# Lipids of the medulla oblongata in aged C57BL/6N mice (reversed-phase positive mode) (1 to 326 of 653)

The medulla was separated from pons and spinal cord in 92-week-old wild-type C57BL/6N mice of both sexes after saline perfusion. Lipids were extracted with methanol and MTBE and measured by reversed-phase liquid chromatography with positive-mode electrospray mass spectrometry.

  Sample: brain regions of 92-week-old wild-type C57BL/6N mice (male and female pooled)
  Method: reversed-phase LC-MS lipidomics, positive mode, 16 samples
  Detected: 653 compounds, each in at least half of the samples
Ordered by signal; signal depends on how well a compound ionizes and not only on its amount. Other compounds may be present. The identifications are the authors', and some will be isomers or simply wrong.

1. PC 16:0_18:1
2. PC 16:0_16:0
3. PC 16:0_22:6
4. PC 16:0_18:0
5. SM 18:1;O2/18:0
6. PC 18:1_18:1
7. PC 18:0_22:6
8. SM 42:2;O2
9. PC 16:0_16:1
10. PC 18:0_20:4
11. PC 18:1_22:6
12. HexCer 18:1;O2/24:1
13. PC 18:1_20:4
14. PC 16:0_18:2
15. PE P-36:1 or PE O-36:2
16. PE P-18:1_20:1 or PE O-18:2_20:1
17. PE 38:6
18. PC 14:0_16:0
19. Cholesterol
20. PE P-18:1_16:0 or PE O-18:2_16:0
21. PE O-37:1 or PE P-37:0
22. PE 18:1_18:1
23. PE P-38:4 or PE O-38:5
24. DG 18:0_20:4
25. PC P-32:0 or PC O-32:1
26. SM 18:2;O2/18:0
27. PC 18:0_20:1
28. PC O-34:1 or PC P-34:0
29. PC 17:0_18:1
30. PC 18:1_20:1
31. PE P-18:1_22:4 or PE O-18:2_22:4
32. SM 18:1;O2/16:0
33. HexCer 18:1;O2/22:0
34. HexCer 18:1;O2/18:0
35. PC 16:0_20:3
36. PE 36:4
37. PE O-18:1_22:4 or PE P-18:0_22:4
38. PC O-32:0
39. HexCer 18:1;O2/23:0
40. GlcCer 18:1;O2/24:1
41. SHexCer 18:1;O2/24:1
42. SM 20:1;O2/18:0
43. PE O-37:2 or PE P-37:1
44. SM 18:1;O2/22:0
45. PC 18:0_22:4
46. PC 16:0_22:4
47. HexCer 18:2;O2/24:1
48. PC 20:1_20:1
49. PE 18:0_22:4
50. PC 18:1_18:2
51. DG 18:0_18:1
52. PC 16:0_17:1
53. PS 18:1_18:1
54. PE P-36:4 or PE O-36:5
55. PC 18:1_24:1
56. DG 16:0_18:1
57. GlcCer 42:1;O2
58. HexCer 19:1;O2/24:1
59. PC O-36:2 or PC P-36:1
60. SM 40:2;O2
61. HexCer 18:1;O2/20:0
62. PE 18:1_20:1
63. Cer 18:1;O2/18:0
64. SM 42:1;O2
65. PC 24:0_18:1
66. PC 42:7
67. PC 20:1_20:4
68. HexCer 18:2;O2/22:0
69. PC 31:1
70. PE 18:0_20:1
71. LPC 18:1
72. PC O-38:1 or PC P-38:0
73. PC 15:0_16:0
74. PC O-36:3 or PC P-36:2
75. PC 37:1
76. LPE 18:1
77. PC 22:0_18:1
78. HexCer 18:0;O2/24:1
79. SM 18:1;O2/23:0
80. SM 15:0;O2/21:0
81. HexCer d41:2
82. PS 18:0_20:1
83. PC 18:0_18:0
84. PE 44:12
85. DG 16:0_20:4
86. PE P-18:1_22:1 or PE O-18:2_22:1
87. PC O-34:0
88. PC 22:6_22:6
89. DG 18:1_20:4
90. PS 18:0_22:4
91. PC 38:3
92. PC O-36:1 or PC P-36:0
93. DG 18:1_18:1
94. HexCer 18:1;O2/24:2
95. SM 42:0;O2
96. PC 37:2
97. Cer 18:1;O2/24:1
98. CAR 16:0
99. PC 41:2
100. SHexCer 18:1;O2/24:0
101. LPC 16:0
102. PC 18:1_20:3
103. PC O-38:3 or PC P-38:2
104. HexCer 18:0;O3/21:1;O
105. DG 18:0_22:6
106. PE O-36:1
107. PI 36:4
108. PE O-34:1
109. PE O-38:6 or PE P-38:5
110. PE 18:0_22:5
111. HexCer 18:1;O2/25:0
112. LPE 20:1
113. PE P-18:1_20:2 or PE O-18:2_20:2
114. PI 40:6
115. PE P-18:1_20:3 or PE O-18:2_20:3
116. PE 18:1_20:3
117. PC 23:0_18:1
118. PC 21:0_18:1
119. DG 18:2_20:4
120. PC 16:0_22:5
121. PC 38:2
122. SM 40:0;O2
123. PE 18:1_18:2
124. PI 38:6
125. PC 17:0_20:4
126. PC 20:4_22:6
127. SHexCer 18:1;O2/24:1;O
128. PS 22:6_22:6
129. PC O-36:4 or PC P-36:3
130. PC 36:1
131. PI 34:0
132. PC 20:2_20:4
133. PS 22:4_22:6
134. LPE 22:6
135. SHexCer 18:1;O2/24:0;O
136. DG 18:1_20:1
137. PC 16:0_24:4
138. PE P-38:0 or PE O-38:1
139. DG 18:0_20:1
140. PE P-36:3 or PE O-36:4
141. PC 17:0_22:6
142. HexCer 18:0;O2/22:0
143. PE P-37:1 or PE O-37:2
144. DG 18:0_22:4
145. LPE O-18:2
146. PC 17:1_18:1
147. PE O-39:5 or PE P-39:4
148. SM 43:2;O2
149. HexCer 18:1;O2/26:5
150. CAR 18:1
151. Cer 20:1;O2/18:0
152. PE P-18:1_22:5 or PE O-18:2_22:5
153. PE P-40:1 or PE O-40:2
154. PE 18:0_20:3
155. DG 18:0_20:3
156. PG 16:0_18:1
157. LPE 18:0
158. SM 34:0;O2
159. PE 16:1_18:1
160. HexCer 18:0;O2/24:0
161. SM 36:1;O2
162. PC 20:0_20:4
163. PC 24:1_20:4
164. PC 18:0_20:3
165. PS 38:2
166. DG 16:0_18:0
167. PC 20:4_20:4
168. CAR 18:0
169. PS 40:2
170. SM 38:0;O2
171. PC 36:4
172. PC 16:0_24:0
173. PE O-40:10 or PE P-40:9
174. PE 42:7
175. PE O-38:5 or PE P-38:4
176. SHexCer 18:1;O2/23:0
177. HexCer 18:1;O2/24:0
178. SM 40:0;O3
179. HexCer 18:1;O2/26:1
180. Cer 18:1;O2/23:0
181. PC O-32:1 or PC P-32:0
182. PC 34:0
183. TG 16:0_16:0_18:1
184. PC O-34:2 or PC P-34:1
185. PE P-16:0_24:4 or PE O-16:1_24:4
186. SHexCer 18:1;O2/22:0
187. PC O-38:6
188. PC 44:2
189. Sphingosine
190. PC 16:0_22:0
191. LPE O-18:1 or LPE P-18:0
192. PE 18:1_22:1
193. TG 16:0_18:0_18:1
194. TG 16:0_17:1_18:1
195. PC 43:2
196. PC 18:0_24:4
197. PC 39:2
198. PC 24:0_20:4
199. DG 18:0_18:0
200. SM 38:0;O3
201. PE P-39:2 or PE O-39:3
202. PC O-38:2 or PC P-38:1
203. DG 18:0_18:2
204. PC 22:0_18:2
205. PE O-22:4 or PE P-22:3
206. PE O-42:11
207. PC 18:2_20:4
208. BMP 22:6_22:6
209. SHexCer 18:1;O2/24:2
210. PC 37:0
211. DG 16:0_22:4
212. PE P-16:0_16:1
213. LPC 18:0
214. PC 22:0_20:4
215. TG 50:0
216. PC O-38:5
217. SHexCer 18:1;O2/25:1
218. PE P-18:1_24:1 or PE O-18:2_24:1
219. DG 20:1_20:4
220. PS 38:5
221. HexCer 18:2;O2/23:0
222. PC 16:1_22:6
223. PC 16:0_17:0
224. DG 16:0_18:2
225. Cer 18:2;O2/18:0
226. PE 21:1
227. PE O-33:1 or PE P-33:0
228. PE P-36:2 or PE O-36:3
229. PE 19:0_18:1
230. PE P-20:0_20:4 or PE O-20:1_20:4
231. PE 16:0_20:3
232. SHexCer 18:1;O2/22:1
233. PS 40:1
234. DG 16:0_20:3
235. CAR 14:0
236. PC 42:6
237. PE O-40:9
238. SM 44:2;O2
239. PC 18:0_22:5
240. PE O-42:9 or PE P-42:8
241. DG 34:1
242. DG 24:0_18:1
243. DG 18:1_24:1
244. PC O-36:0
245. PE 16:1_20:4
246. DG 16:0_16:0
247. DG 18:1_22:1
248. PE P-38:5 or PE O-38:6
249. PC 16:1_20:4
250. PC 22:1_20:4
251. TG 16:0_18:1_18:1
252. PC O-39:7 or PC P-39:6
253. PS 44:12
254. TG 16:0_18:1_22:6
255. PE O-40:6 or PE O-40:7
256. PE 42:10
257. PC 43:1
258. LPE 16:0
259. PC 40:3
260. HexCer d42:3
261. HexCer 16:2;O2/24:0
262. PI 36:1
263. HexCer d43:3
264. PI 38:4
265. PC 33:1
266. PE P-39:1 or PE O-39:2
267. PC 18:0_24:6
268. DG 22:0_18:1
269. PE O-40:4
270. PE 17:0_18:1
271. HexCer 18:1;O2/22:1
272. PG 16:0_16:0
273. PG 18:2_18:2
274. PE 44:11
275. PS 38:3
276. PC 40:7
277. PE O-18:2_20:4 or PE P-18:1_20:4
278. PE 40:6
279. PC O-30:0
280. HexCer 18:1;O2/16:0
281. PE 16:0_22:5
282. PC P-38:6 or PC O-38:7
283. PC 35:0
284. LPC 24:0
285. PC O-38:5 or PC P-38:4
286. Cer 42:1;O2
287. TG 14:0_16:0_18:0
288. PC 22:1_18:2
289. PC 36:5
290. TG 16:0_16:0_22:6
291. HexCer 18:0;O2/23:0
292. LPE 20:4
293. PE 17:0_20:4
294. TG 56:7
295. LPE O-16:1 or LPE P-16:0
296. DG 18:1_18:2
297. PS 42:1
298. LPC 22:6
299. PC 44:1
300. HexCer 37:0;O3
301. HexCer 18:2;O2/20:0
302. PE O-39:1 or PE P-39:0
303. Cer 41:1;O2
304. PE P-40:3 or PE O-40:4
305. PC O-40:7 or PC P-40:6
306. PC 42:5
307. DG 20:0_20:4
308. PC 41:5
309. PC 58:6
310. DG 17:0_20:4
311. Hex2Cer 18:1;O2/18:0
312. SM 36:2;O3
313. PS 42:2
314. HexCer 18:0;O2/22:1
315. LPC 20:4
316. PC 14:0_14:0
317. PC 38:5
318. CAR 20:4
319. SM 42:1;O3
320. PC 36:2
321. HexCer 18:0;O2/18:0
322. PC 38:1
323. SM 18:0;O2/23:0
324. PC 42:0
325. TG 18:0_18:1_18:1
326. TG 16:0_18:0_22:6

Myelin lipids are prominent: SM 42:2;O2, the cerebroside HexCer 18:1;O2/24:1 and PE plasmalogens all rank near the top, as expected for a region dense in myelinated fibre tracts. Positive mode under-represents PE, PS and cholesterol relative to choline lipids.